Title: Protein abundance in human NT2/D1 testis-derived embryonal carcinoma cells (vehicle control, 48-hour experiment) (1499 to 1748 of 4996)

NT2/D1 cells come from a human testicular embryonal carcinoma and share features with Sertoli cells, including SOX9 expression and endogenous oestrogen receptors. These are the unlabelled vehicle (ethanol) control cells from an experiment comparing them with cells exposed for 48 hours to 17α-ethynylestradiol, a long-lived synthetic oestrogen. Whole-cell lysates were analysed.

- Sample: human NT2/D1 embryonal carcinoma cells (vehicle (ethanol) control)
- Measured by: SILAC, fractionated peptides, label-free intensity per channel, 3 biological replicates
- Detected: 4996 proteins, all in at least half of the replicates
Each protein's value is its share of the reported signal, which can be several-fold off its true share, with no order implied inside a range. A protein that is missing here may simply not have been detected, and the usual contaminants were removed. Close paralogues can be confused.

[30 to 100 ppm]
- ABCD3, ATP-binding cassette sub-family D member 3 [P28288]
- ABCF2, ATP-binding cassette sub-family F member 2 [Q9UG63]
- ABCF3, ATP-binding cassette sub-family F member 3 [Q9NUQ8]
- ADAM10, Disintegrin and metalloproteinase domain-containing protein 10 [O14672]
- ADGRB2, Adhesion G protein-coupled receptor B2 [O60241]
- ADNP, Activity-dependent neuroprotector homeobox protein [Q9H2P0]
- AGFG1, Arf-GAP domain and FG repeat-containing protein 1 [P52594]
- AGL, Glycogen debranching enzyme [P35573]
- AGO2, Protein argonaute-2 [Q9UKV8]
- AIF1L, Allograft inflammatory factor 1-like [Q9BQI0]
- ANKRD17, Ankyrin repeat domain-containing protein 17 [O75179]
- ANLN, Anillin [Q9NQW6]
- ANXA3, Annexin A3 [P12429]
- AP3B1, AP-3 complex subunit beta-1 [O00203]
- APMAP, Adipocyte plasma membrane-associated protein [Q9HDC9]
- APOO, MICOS complex subunit MIC26 [Q9BUR5]
- AQR, RNA helicase aquarius [O60306]
- ARHGAP17, Rho GTPase-activating protein 17 [Q68EM7]
- ARIH1, E3 ubiquitin-protein ligase ARIH1 [Q9Y4X5]
- ARL8A, ADP-ribosylation factor-like protein 8A [Q96BM9]
- ARMT1, Damage-control phosphatase ARMT1 [Q9H993]
- ARPC5, Actin-related protein 2/3 complex subunit 5 [O15511]
- ARPC5L, Actin-related protein 2/3 complex subunit 5-like protein [Q9BPX5]
- ASMTL, Probable bifunctional dTTP/UTP pyrophosphatase/methyltransferase protein [O95671]
- ATG3, Ubiquitin-like-conjugating enzyme ATG3 [Q9NT62]
- ATP6V0A1, V-type proton ATPase 116 kDa subunit a 1 [Q93050]
- ATP6V0D1, V-type proton ATPase subunit d 1 [P61421]
- ATP6V1C1, V-type proton ATPase subunit C 1 [P21283]
- BCCIP, BRCA2 and CDKN1A-interacting protein [Q9P287]
- BLVRA, Biliverdin reductase A [P53004]
- BMF, Bcl-2-modifying factor [Q96LC9]
- BMP8B, Bone morphogenetic protein 8B [P34820]
- BST2, Bone marrow stromal antigen 2 [Q10589]
- BTNL8, Butyrophilin-like protein 8 [Q6UX41]
- BUB1B, Mitotic checkpoint serine/threonine-protein kinase BUB1 beta [O60566]
- CACNA2D2, Voltage-dependent calcium channel subunit alpha-2/delta-2 [Q9NY47]
- CAMTA1, Calmodulin-binding transcription activator 1 [Q9Y6Y1]
- CBX1, Chromobox protein homolog 1 [P83916]
- CCAR1, Cell division cycle and apoptosis regulator protein 1 [Q8IX12]
- CCDC6, Coiled-coil domain-containing protein 6 [Q16204]
- CHLSN, Protein cholesin [Q9BRJ6]
- CHTOP, Chromatin target of PRMT1 protein [Q9Y3Y2]
- CIRBP, Cold-inducible RNA-binding protein [Q14011]
- CLCN7/PSKH1, H(+)/Cl(-) exchange transporter 7 [P51798]
- CLINT1, Clathrin interactor 1 [Q14677]
- CLIP4, CAP-Gly domain-containing linker protein 4 [Q8N3C7]
- CMPK1, UMP-CMP kinase [P30085]
- CNPY3, Protein canopy homolog 3 [Q9BT09]
- COA7, Cytochrome c oxidase assembly factor 7 [Q96BR5]
- COL18A1, Collagen alpha-1(XVIII) chain [P39060]
- COLGALT1, Procollagen galactosyltransferase 1 [Q8NBJ5]
- CPSF2, Cleavage and polyadenylation specificity factor subunit 2 [Q9P2I0]
- CPVL, Probable serine carboxypeptidase CPVL [Q9H3G5]
- CRK, Adapter molecule crk [P46108]
- CRYZ, Quinone oxidoreductase [Q08257]
- CTBP2, C-terminal-binding protein 2 [P56545]
- CUL4A, Cullin-4A [Q13619]
- DAD1, Dolichyl-diphosphooligosaccharide--protein glycosyltransferase subunit DAD1 [P61803]
- DCLK1, Serine/threonine-protein kinase DCLK1 [O15075]
- DDX24, ATP-dependent RNA helicase DDX24 [Q9GZR7]
- DDX27, Probable ATP-dependent RNA helicase DDX27 [Q96GQ7]
- DNAJB11, DnaJ homolog subfamily B member 11 [Q9UBS4]
- DNAJC10, DnaJ homolog subfamily C member 10 [Q8IXB1]
- DNMT3A, DNA (cytosine-5)-methyltransferase 3A [Q9Y6K1]
- DOCK7, Dedicator of cytokinesis protein 7 [Q96N67]
- DR1, Protein Dr1 [Q01658]
- EBNA1BP2, Probable rRNA-processing protein EBP2 [Q99848]
- EEA1, Early endosome antigen 1 [Q15075]
- EHD1, EH domain-containing protein 1 [Q9H4M9]
- ELOB, Elongin-B [Q15370]
- EMD, Emerin [P50402]
- ENOPH1, Enolase-phosphatase E1 [Q9UHY7]
- ENSA, Alpha-endosulfine [O43768]
- EPCAM, Epithelial cell adhesion molecule [P16422]
- ESD, S-formylglutathione hydrolase [P10768]
- ETNK1, Ethanolamine kinase 1 [Q9HBU6]
- FAU, Ubiquitin-like FUBI-ribosomal protein eS30 fusion protein [P62861]
- FBLL1, RNA 2'-O-methyltransferase FBLL1 [A6NHQ2]
- FBXL18, F-box/LRR-repeat protein 18 [Q96ME1]
- FHL2, Four and a half LIM domains protein 2 [Q14192]
- GABPA, GA-binding protein alpha chain [Q06546]
- GAR1, H/ACA ribonucleoprotein complex subunit 1 [Q9NY12]
- GLYR1, Cytokine-like nuclear factor N-PAC [Q49A26]
- GMFB, Glia maturation factor beta [P60983]
- GRIPAP1, GRIP1-associated protein 1 [Q4V328]
- GRSF1, G-rich sequence factor 1 [Q12849]
- GSS, Glutathione synthetase [P48637]
- GTF2F1, General transcription factor IIF subunit 1 [P35269]
- GTF3C3, General transcription factor 3C polypeptide 3 [Q9Y5Q9]
- GTPBP1, GTP-binding protein 1 [O00178]
- H2BC26/H2BC21/H2BC17/…, Histone H2B type 3-B [Q8N257]
- HCCS, Holocytochrome c-type synthase [P53701]
- HDGFL2, Hepatoma-derived growth factor-related protein 2 [Q7Z4V5]
- HECTD1, E3 ubiquitin-protein ligase HECTD1 [Q9ULT8]
- HSBP1, Heat shock factor-binding protein 1 [O75506]
- IFI16, Gamma-interferon-inducible protein 16 [Q16666]
- ILK, Scaffold protein ILK [Q13418]
- ILKAP, Integrin-linked kinase-associated serine/threonine phosphatase 2C [Q9H0C8]
- INSIG1/CARD8, Insulin-induced gene 1 protein [O15503]
- INTS3, Integrator complex subunit 3 [Q68E01]
- IPO8, Importin-8 [O15397]
- IWS1, Protein IWS1 homolog [Q96ST2]
- KDM6B, Lysine-specific demethylase 6B [O15054]
- KIF21A, Kinesin-like protein KIF21A [Q7Z4S6]
- KIF5C, Kinesin heavy chain isoform 5C [O60282]
- KLC1, Kinesin light chain 1 [Q07866]
- LANCL2, LanC-like protein 2 [Q9NS86]
- LAS1L, Ribosomal biogenesis protein LAS1L [Q9Y4W2]
- LMNA, Prelamin-A/C [P02545]
- LRWD1, Leucine-rich repeat and WD repeat-containing protein 1 [Q9UFC0]
- LSM3, U6 snRNA-associated Sm-like protein LSm3 [P62310]
- LSM4, U6 snRNA-associated Sm-like protein LSm4 [Q9Y4Z0]
- LSM8, U6 snRNA-associated Sm-like protein LSm8 [O95777]
- LYPLA1, Acyl-protein thioesterase 1 [O75608]
- MAD2L1, Mitotic spindle assembly checkpoint protein MAD2A [Q13257]
- MAPK1, Mitogen-activated protein kinase 1 [P28482]
- MBD3, Methyl-CpG-binding domain protein 3 [O95983]
- MEIG1, Meiosis expressed gene 1 protein homolog [Q5JSS6]
- MFGE8, Lactadherin [Q08431]
- MIA3, Transport and Golgi organization protein 1 homolog [Q5JRA6]
- MKLN1, Muskelin [Q9UL63]
- MLF2, Myeloid leukemia factor 2 [Q15773]
- MND1, Meiotic nuclear division protein 1 homolog [Q9BWT6]
- MOV10, Helicase MOV-10 [Q9HCE1]
- MRTO4, mRNA turnover protein 4 homolog [Q9UKD2]
- MYCBP, c-Myc-binding protein [Q99417]
- MYDGF, Myeloid-derived growth factor [Q969H8]
- NAA10, N-alpha-acetyltransferase 10 [P41227]
- NAGK, N-acetyl-D-glucosamine kinase [Q9UJ70]
- NCLN, BOS complex subunit NCLN [Q969V3]
- NDUFA8, NADH dehydrogenase [ubiquinone] 1 alpha subcomplex subunit 8 [P51970]
- NHP2, H/ACA ribonucleoprotein complex subunit 2 [Q9NX24]
- NIBAN2, Protein Niban 2 [Q96TA1]
- NIF3L1, NIF3-like protein 1 [Q9GZT8]
- NIFK, MKI67 FHA domain-interacting nucleolar phosphoprotein [Q9BYG3]
- NOC2L, Nucleolar complex protein 2 homolog [Q9Y3T9]
- NOL6, Nucleolar protein 6 [Q9H6R4]
- NOP14, Nucleolar protein 14 [P78316]
- NOP53, Ribosome biogenesis protein NOP53 [Q9NZM5]
- NOSIP, Nitric oxide synthase-interacting protein [Q9Y314]
- NPLOC4, Nuclear protein localization protein 4 homolog [Q8TAT6]
- NQO2, Ribosyldihydronicotinamide dehydrogenase [quinone] [P16083]
- NSF, Vesicle-fusing ATPase [P46459]
- NUBP1, Cytosolic Fe-S cluster assembly factor NUBP1 [P53384]
- NUDCD1, NudC domain-containing protein 1 [Q96RS6]
- NUDT4, Diphosphoinositol polyphosphate phosphohydrolase 2 [Q9NZJ9]
- NUP37, Nucleoporin Nup37 [Q8NFH4]
- NUP43, Nucleoporin Nup43 [Q8NFH3]
- OCIAD1, OCIA domain-containing protein 1 [Q9NX40]
- OGA, Protein O-GlcNAcase [O60502]
- PALS2, Protein PALS2 [Q9NZW5]
- PBRM1, Protein polybromo-1 [Q86U86]
- PDCD11, Protein RRP5 homolog [Q14690]
- PDCD6, Programmed cell death protein 6 [O75340]
- PDCL3, Phosducin-like protein 3 [Q9H2J4]
- PEG10, Retrotransposon-derived protein PEG10 [Q86TG7]
- PFDN6, Prefoldin subunit 6 [O15212]
- PIN4, Peptidyl-prolyl cis-trans isomerase NIMA-interacting 4 [Q9Y237]
- PMPCA, Mitochondrial-processing peptidase subunit alpha [Q10713]
- POLA2, DNA polymerase alpha subunit B [Q14181]
- POLD2, DNA polymerase delta subunit 2 [P49005]
- POSTN, Periostin [Q15063]
- PPFIBP1, Liprin-beta-1 [Q86W92]
- PPP1R2/PPP1R2B, Protein phosphatase inhibitor 2 [P41236]
- PPP4R3A, Serine/threonine-protein phosphatase 4 regulatory subunit 3A [Q6IN85]
- PRIM2, DNA primase large subunit [P49643]
- PRKCD, Protein kinase C delta type [Q05655]
- PRKCI, Protein kinase C iota type [P41743]
- PRMT3, Protein arginine N-methyltransferase 3 [O60678]
- PRRC2A, Protein PRRC2A [P48634]
- PRTG, Protogenin [Q2VWP7]
- PSPH, Phosphoserine phosphatase [P78330]
- PWP1, Periodic tryptophan protein 1 homolog [Q13610]
- QKI, KH domain-containing RNA-binding protein QKI [Q96PU8]
- RAB3GAP1, Rab3 GTPase-activating protein catalytic subunit [Q15042]
- RAB8A, Ras-related protein Rab-8A [P61006]
- RAD51AP1, RAD51-associated protein 1 [Q96B01]
- RANBP3, Ran-binding protein 3 [Q9H6Z4]
- RHEB, GTP-binding protein Rheb [Q15382]
- RIOX2/ZNF607, Ribosomal oxygenase 2 [Q8IUF8]
- RNF126, E3 ubiquitin-protein ligase RNF126 [Q9BV68]
- RPAP3, RNA polymerase II-associated protein 3 [Q9H6T3]
- RPL7L1, Ribosomal protein uL30-like [Q6DKI1]
- RPRD1A, Regulation of nuclear pre-mRNA domain-containing protein 1A [Q96P16]
- RPRD2, Regulation of nuclear pre-mRNA domain-containing protein 2 [Q5VT52]
- RRM2, Ribonucleoside-diphosphate reductase subunit M2 [P31350]
- SACM1L, Phosphatidylinositol-3-phosphatase SAC1 [Q9NTJ5]
- SEC23IP, SEC23-interacting protein [Q9Y6Y8]
- SEC24C, Protein transport protein Sec24C [P53992]
- SEC24D, Protein transport protein Sec24D [O94855]
- SEC61A1, Protein transport protein Sec61 subunit alpha isoform 1 [P61619]
- SEC61B, Protein transport protein Sec61 subunit beta [P60468]
- SEC63, Translocation protein SEC63 homolog [Q9UGP8]
- SEH1L, Nucleoporin SEH1 [Q96EE3]
- SFXN1, Sideroflexin-1 [Q9H9B4]
- SLC1A5, Neutral amino acid transporter B(0) [Q15758]
- SMAP, Small acidic protein [O00193]
- SMNDC1, Survival of motor neuron-related-splicing factor 30 [O75940]
- SMPD4, Sphingomyelin phosphodiesterase 4 [Q9NXE4]
- SNAP23, Synaptosomal-associated protein 23 [O00161]
- SNRPB2, U2 small nuclear ribonucleoprotein B'' [P08579]
- SNRPF, Small nuclear ribonucleoprotein F [P62306]
- SNW1, SNW domain-containing protein 1 [Q13573]
- SNX27, Sorting nexin-27 [Q96L92]
- SPIN1, Spindlin-1 [Q9Y657]
- SRPRB, Signal recognition particle receptor subunit beta [Q9Y5M8]
- STT3B, Dolichyl-diphosphooligosaccharide--protein glycosyltransferase subunit STT3B [Q8TCJ2]
- TBC1D13, TBC1 domain family member 13 [Q9NVG8]
- TBC1D15, TBC1 domain family member 15 [Q8TC07]
- TBCD, Tubulin-specific chaperone D [Q9BTW9]
- TCAF1/ADAM18, TRPM8 channel-associated factor 1 [Q9Y4C2]
- THY1, Thy-1 membrane glycoprotein [P04216]
- TIMELESS, Protein timeless homolog [Q9UNS1]
- TKFC, Triokinase/FMN cyclase [Q3LXA3]
- TLN2, Talin-2 [Q9Y4G6]
- TMEM263/ZNF202, Transmembrane protein 263 [Q8WUH6]
- TMT1A, Thiol S-methyltransferase TMT1A [Q9H8H3]
- TMX2, Thioredoxin-related transmembrane protein 2 [Q9Y320]
- TNS3, Tensin-3 [Q68CZ2]
- TOGARAM1, TOG array regulator of axonemal microtubules protein 1 [Q9Y4F4]
- TOMM70, Mitochondrial import receptor subunit TOM70 [O94826]
- TOR1AIP1, Torsin-1A-interacting protein 1 [Q5JTV8]
- TRA2A, Transformer-2 protein homolog alpha [Q13595]
- TSPAN6, Tetraspanin-6 [O43657]
- TTC1, Tetratricopeptide repeat protein 1 [Q99614]
- TXLNG, Gamma-taxilin [Q9NUQ3]
- UBE2M, NEDD8-conjugating enzyme Ubc12 [P61081]
- UBFD1, Ubiquitin domain-containing protein UBFD1 [O14562]
- UBR5, E3 ubiquitin-protein ligase UBR5 [O95071]
- UBXN7, UBX domain-containing protein 7 [O94888]
- UFC1, Ubiquitin-fold modifier-conjugating enzyme 1 [Q9Y3C8]
- UFD1, Ubiquitin recognition factor in ER-associated degradation protein 1 [Q92890]
- VAC14, Protein VAC14 homolog [Q08AM6]
- VAPA, Vesicle-associated membrane protein-associated protein A [Q9P0L0]
- VASP, Vasodilator-stimulated phosphoprotein [P50552]
- VAT1L, Synaptic vesicle membrane protein VAT-1 homolog-like [Q9HCJ6]
- VPS26A, Vacuolar protein sorting-associated protein 26A [O75436]
- VPS4A, Vacuolar protein sorting-associated protein 4A [Q9UN37]
- VTA1, Vacuolar protein sorting-associated protein VTA1 homolog [Q9NP79]
- WDR3, WD repeat-containing protein 3 [Q9UNX4]
- WDR77, Methylosome protein WDR77 [Q9BQA1]
- WDR82, WD repeat-containing protein 82 [Q6UXN9]
- WLS, Protein wntless homolog [Q5T9L3]
- WNK1, Serine/threonine-protein kinase WNK1 [Q9H4A3]
- YME1L1, ATP-dependent zinc metalloprotease YME1L1 [Q96TA2]
- ZC3H11A, Zinc finger CCCH domain-containing protein 11A [O75152]
- ZMPSTE24, CAAX prenyl protease 1 homolog [O75844]
- ZMYND8, MYND-type zinc finger-containing chromatin reader ZMYND8 [Q9ULU4]
- ZNF383, Zinc finger protein 383 [Q8NA42]
- ZNF681, Zinc finger protein 681 [Q96N22]